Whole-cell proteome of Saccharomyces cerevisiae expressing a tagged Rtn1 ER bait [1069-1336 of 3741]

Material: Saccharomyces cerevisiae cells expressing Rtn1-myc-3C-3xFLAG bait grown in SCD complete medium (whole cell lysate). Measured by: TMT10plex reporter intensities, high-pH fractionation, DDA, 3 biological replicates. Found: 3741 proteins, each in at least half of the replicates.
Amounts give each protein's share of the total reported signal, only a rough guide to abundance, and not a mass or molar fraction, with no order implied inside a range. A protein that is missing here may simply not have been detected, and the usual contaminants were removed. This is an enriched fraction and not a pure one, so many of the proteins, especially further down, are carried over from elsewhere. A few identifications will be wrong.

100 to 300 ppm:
Acetyl-CoA hydrolase (ACH1); Acyl carrier protein, mitochondrial (ACP1); ATPase family gene 2 protein (AFG2); Protein AIM2 (AIM2); Altered inheritance of mitochondria protein 24, mitochondrial (AIM24); Aldehyde dehydrogenase [NAD(P)+] 2 (ALD3); D-arabinono-1,4-lactone oxidase (ALO1); Actin-related protein 2/3 complex subunit 3 (ARC18); Actin-related protein 2/3 complex subunit 2 (ARC35); N-terminal acetyltransferase A complex catalytic subunit ARD1 (ARD1); Actin-related protein 7 (ARP7); Vacuolar serine-type carboxypeptidase ATG42 (ATG42); Protein ATP11, mitochondrial (ATP11).
Branched-chain-amino-acid aminotransferase, cytosolic (BAT2); Bud emergence protein 1 (BEM1); Biotin synthase, mitochondrial (BIO2); 3-hydroxyanthranilate 3,4-dioxygenase (BNA1); Probable kynurenine--oxoglutarate transaminase BNA3 (BNA3); Kynureninase (BNA5); Bud neck protein 5 (BNI5); BEM1-interacting protein 2 (BOI2); Bile pigment transporter 1 (BPT1); UBP3-associated protein BRE5 (BRE5); Bud site selection protein 14 (BUD14); Bud site selection protein 6 (BUD6); Binder of USO1 and GRH1 protein 1 (BUG1).
Pantothenate kinase CAB1 (CAB1); Centromere-binding protein 1 (CBF1); Serine/threonine-protein kinase CBK1 (CBK1); Protein CBP3, mitochondrial (CBP3); CCR4-Not complex 3'-5'-exoribonuclease subunit Ccr4 (CCR4); Chitin synthase 3 (CHS3); Chitin biosynthesis protein CHS5 (CHS5); Probable electron transfer flavoprotein subunit beta (CIR1); Citrate synthase, peroxisomal (CIT2); COX assembly mitochondrial protein 2 (CMC2); Calmodulin (CMD1); Calcium/calmodulin-dependent protein kinase II (CMK2); Protein CMS1 (CMS1).
Hsp70/Hsp90 co-chaperone CNS1 (CNS1); Conserved oligomeric Golgi complex subunit 3 (COG3); Importin alpha re-exporter (CSE1); Exosome complex component CSL4 (CSL4); Catalase T (CTT1); Presequence protease, mitochondrial (CYM1); Dipeptidyl aminopeptidase B (DAP2); ATP-dependent RNA helicase DBP7 (DBP7); m7GpppX diphosphatase (DCS1); DnaJ-like protein 1 (DJP1); Phospholipid-transporting ATPase DNF1 (DNF1); Ubiquitin domain-containing protein DSK2 (DSK2); Protein EAP1 (EAP1).
Protein ECM21 (ECM21); Enhancer of mRNA-decapping protein 3 (EDC3); ER membrane protein complex subunit 1 (EMC1); Actin cytoskeleton-regulatory complex protein END3 (END3); Ribosome biogenesis protein ERB1 (ERB1); Sterol-4-alpha-carboxylate 3-dehydrogenase ERG26, decarboxylating (ERG26); Endoplasmic oxidoreductin-1 (ERO1); ER-derived vesicles protein ERV46 (ERV46); Pre-rRNA-processing protein ESF2 (ESF2); Exocyst complex component EXO84 (EXO84); Long-chain-fatty-acid--CoA ligase 3 (FAA3); Adenylate kinase isoenzyme 6 homolog FAP7 (FAP7); Hsp70 nucleotide exchange factor FES1 (FES1).
Oxaloacetate tautomerase FMP41, mitochondrial (FMP41); Protein FMP52, mitochondrial (FMP52); Folic acid synthesis protein FOL1 (FOL1); GTP cyclohydrolase 1 (FOL2); FK506-binding protein 4 (FPR4); Sideroflexin FSF1 (FSF1); 1,3-beta-glucanosyltransferase GAS5 (GAS5); Translation initiation factor eIF2B subunit gamma (GCD1); Aminomethyltransferase, mitochondrial (GCV1); ARF guanine-nucleotide exchange factor 2 (GEA2); Mitochondrial GTP/GDP carrier protein 1 (GGC1); Prefoldin subunit 2 (GIM4); Serine/threonine-protein phosphatase PP1-2 (GLC7).
Guanine nucleotide-binding protein alpha-1 subunit (GPA1); NADPH-dependent methylglyoxal reductase GRE2 (GRE2); Glutamate--cysteine ligase (GSH1); Glycogen [starch] synthase isoform 2 (GSY2); Protein GTS1 (GTS1); Glutathione S-transferase 1 (GTT1); HDA1 complex subunit 2 (HDA2); Adenosine 5'-monophosphoramidase HNT1 (HNT1); Serine/threonine-protein kinase HRK1 (HRK1); Probable serine/threonine-protein kinase HSL1 (HSL1); Heat shock protein 42 (HSP42); Histone H2B.1 (HTB1); Histone H2A.Z (HTZ1).
High-affinity hexose transporter HXT7 (HXT7); Acetolactate synthase small subunit, mitochondrial (ILV6); F(1)-ATPase inhibitor IF(1), mitochondrial (INH1); Phosphatidylinositol 4,5-bisphosphate 5-phosphatase INP54 (INP54); Pre-rRNA-processing protein IPI3 (IPI3); Cohesin subunit SCC3 (IRR1); Intrastrand cross-link recognition protein (IXR1); WD repeat-containing protein JIP5 (JIP5); Importin subunit beta-1 (KAP95); Serine/threonine protein kinase KIN1 (KIN1); Protein KRI1 (KRI1); Alpha-1,2 mannosyltransferase KTR1 (KTR1); Mannosyltransferase KTR6 (KTR6).
Sphingoid long chain base kinase 4 (LCB4); PX domain-containing protein LEC1 (LEC1); LSM1-LSM7 complex subunit LSM1 (LSM1); Low molecular weight phosphotyrosine protein phosphatase (LTP1); Mitochondrial-processing peptidase subunit alpha (MAS2); DNA replication licensing factor MCM2 (MCM2); DNA replication licensing factor MCM3 (MCM3); Minichromosome maintenance protein 5 (MCM5); NADH-cytochrome b5 reductase 2 (MCR1); Signal transduction protein MDG1 (MDG1); Malate dehydrogenase, mitochondrial (MDH1); Methylenetetrahydrofolate reductase 2 (MET13); DNA repair/transcription protein MET18/MMS19 (MET18).
THO complex subunit MFT1 (MFT1); MICOS complex subunit MIC10 (MIC10); Mitochondrial phosphate carrier protein (MIR1); Post-transcriptional regulator MKT1 (MKT1); Probable alpha-1,6-mannosyltransferase MNN11 (MNN11); Alpha-1,2-mannosyltransferase MNN5 (MNN5); Large ribosomal subunit protein bL12m (MNP1); General negative regulator of transcription subunit 4 (MOT2); Ribosome assembly factor MRT4 (MRT4); Meiotic sister-chromatid recombination protein 3 (MSC3); Protein MSN5 (MSN5); Nuclear polyadenylated RNA-binding protein NAB2 (NAB2); Phospholipid-transporting ATPase NEO1 (NEO1).
H/ACA ribonucleoprotein complex subunit NHP2 (NHP2); 60S ribosomal export protein NMD3 (NMD3); 20S-pre-rRNA D-site endonuclease NOB1 (NOB1); Nucleolar complex-associated protein 3 (NOC3); Ribosome biogenesis protein NOP53 (NOP53); Phosphatidylglycerol/phosphatidylinositol transfer protein (NPC2); Ribosome biogenesis protein NSA2 (NSA2); Stress response protein NST1 (NST1); Nucleoporin NUP188 (NUP188); Nucleoporin NUP53 (NUP53); Nucleoporin NUP82 (NUP82); Dehydrodolichyl diphosphate synthase complex subunit NUS1 (NUS1); Mitochondrial import inner membrane translocase subunit TIM16 (PAM16).
Protein PAR32 (PAR32); Protein PBP4 (PBP4); MAP kinase kinase PBS2 (PBS2); Choline-phosphate cytidylyltransferase (PCT1); Transcription factor PDR1 (PDR1); Phosphatidylinositol transfer protein PDR17 (PDR17); Sister chromatid cohesion protein PDS5 (PDS5); E3 ubiquitin-protein ligase PEP5 (PEP5); Prefoldin subunit 1 (PFD1); Peroxisome proliferation transcriptional regulator (PIP2); Dolichyl-phosphate-mannose--protein mannosyltransferase 1 (PMT1); Dolichyl-phosphate-mannose--protein mannosyltransferase 2 (PMT2); DNA polymerase delta catalytic subunit (POL3).
Phosphoribomutase (PRM15); Ribose-phosphate pyrophosphokinase 1 (PRS1); Ribose-phosphate pyrophosphokinase 4 (PRS4); Serine/threonine-protein kinase PSK1 (PSK1); Pre-tRNA-processing protein PTA1 (PTA1); Protein phosphatase 2C homolog 3 (PTC3); Flap endonuclease 1 (RAD27); Ribosome-interacting GTPase 1 (RBG1); Ribokinase (RBK1); DNA repair and recombination protein RDH54 (RDH54); Rho GDP-dissociation inhibitor (RDI1); Cytoplasmic 60S subunit biogenesis factor REI1 (REI1); Replication factor C subunit 1 (RFC1).
Telomere length regulator protein RIF1 (RIF1); Serine/threonine-protein kinase RIO2 (RIO2); Pre-rRNA-processing protein RIX1 (RIX1); Ribosome biogenesis ATPase RIX7 (RIX7); Ribonuclease 3 (RNT1); ATP-dependent RNA helicase ROK1 (ROK1); DNA-directed RNA polymerase I subunit RPA34 (RPA34); DNA-directed RNA polymerases I, II, and III subunit RPABC4 (RPC10); Ribosome production factor 1 (RPF1); Large ribosomal subunit protein eL24A (RPL24A); Large ribosomal subunit protein eL24B (RPL24B); Large ribosomal subunit protein eL36B (RPL36B); Large ribosomal subunit protein eL42A (RPL42A).
26S proteasome regulatory subunit RPN12 (RPN12); 26S proteasome regulatory subunit RPN13 (RPN13); 26S proteasome regulatory subunit RPN8 (RPN8); Ribosome assembly protein RRB1 (RRB1); Ribosomal RNA-processing protein 15 (RRP15); Ribosomal RNA-processing protein 7 (RRP7); Chromatin structure-remodeling complex protein RSC3 (RSC3); Chromatin structure-remodeling complex subunit RSC4 (RSC4); Uncharacterized protein RSN1 (RSN1); S-adenosylmethionine permease SAM3 (SAM3); SIT4-associating protein SAP155 (SAP155); Something about silencing protein 10 (SAS10); Vesicle-associated membrane protein-associated protein SCS2 (SCS2).
Protein phosphatase 1 regulatory subunit SDS22 (SDS22); Protein SDS23 (SDS23); Rab guanine nucleotide exchange factor SEC2 (SEC2); Exocyst complex component SEC5 (SEC5); Protein transport protein SEC9 (SEC9); Eisosome protein SEG2 (SEG2); Nucleoporin SEH1 (SEH1); D-3-phosphoglycerate dehydrogenase 2 (SER33); Histone-lysine N-methyltransferase, H3 lysine-36 specific (SET2); Protein SGM1 (SGM1); Protein SKG3 (SKG3); Antiviral protein SKI8 (SKI8); Ribosome biogenesis protein SLX9 (SLX9).
Structural maintenance of chromosomes protein 2 (SMC2); Kinesin-related protein SMY1 (SMY1); Protein SMY2 (SMY2); Transcription regulatory protein SNF2 (SNF2); Protein SNQ2 (SNQ2); Sorting nexin-3 (SNX3); Pyridoxal 5'-phosphate synthase subunit SNZ1 (SNZ1); 27S pre-rRNA (guanosine(2922)-2'-O)-methyltransferase (SPB1); ATP-dependent rRNA helicase SPB4 (SPB4); Spindle pole body component SPC42 (SPC42); TATA-box-binding protein (SPT15); SAGA complex subunit SPT8 (SPT8); Signal recognition particle subunit SRP14 (SRP14).
Suppressor protein SRP40 (SRP40); Phosphatidylinositol 4-kinase STT4 (STT4); V-type proton ATPase subunit a, Golgi isoform (STV1); Transcription initiation factor IIB (SUA7); Regulatory protein SWI6 (SWI6); SAGA complex/transcription factor TFIID complex subunit TAF12 (TAF12); tRNA threonylcarbamoyladenosine dehydratase 1 (TCD1); Serine/threonine-protein kinase TDA1 (TDA1); Probable ATP-dependent kinase TDA10 (TDA10); Transcription initiation factor IIE subunit beta (TFA2); Triacylglycerol lipase 4 (TGL4); Transketolase 2 (TKL2); Protein TMA108 (TMA108).
Translation machinery-associated protein 20 (TMA20); tRNA ligase (TRL1); tRNA (uracil-O(2)-)-methyltransferase (TRM44); Thioredoxin-1 (TRX1); Thioredoxin-2 (TRX2); Thioredoxin-3, mitochondrial (TRX3); Ubiquitin carboxyl-terminal hydrolase 10 (UBP10); Ubiquitin carboxyl-terminal hydrolase 14 (UBP14); E3 ubiquitin-protein ligase UBR1 (UBR1); Transcriptional regulatory protein UME1 (UME1); U3 small nucleolar RNA-associated protein 21 (UTP21); U3 small nucleolar RNA-associated protein 4 (UTP4); U3 small nucleolar RNA-associated protein 8 (UTP8).
Enolase-phosphatase E1 (UTR4); Vacuole morphology and inheritance protein 14 (VAC14); V-type proton ATPase subunit d (VMA6); Vacuolar protein sorting-associated protein 21 (VPS21); Vacuolar protein sorting-associated protein 29 (VPS29); Vacuolar protein sorting-associated protein 4 (VPS4); Vacuolar protein sorting-associated protein 74 (VPS74); UPF0642 protein YBL028C (YBL028C); Casein kinase I homolog 2 (YCK2); Protein YGP1 (YGP1); Uncharacterized protein YGR111W (YGR111W); Putative zinc metalloproteinase YIL108W (YIL108W); Uncharacterized protein YLR287C (YLR287C).
Large ribosomal subunit protein uL4m (YML6); UPF0659 protein YMR090W (YMR090W); Uncharacterized protein YMR178W (YMR178W); Oligomycin resistance ATP-dependent permease YOR1 (YOR1); Putative pyridoxal reductase (YPR127W); GTP-binding protein YPT6 (YPT6); ATPase histone chaperone YTA7 (YTA7); Probable quinone oxidoreductase (ZTA1).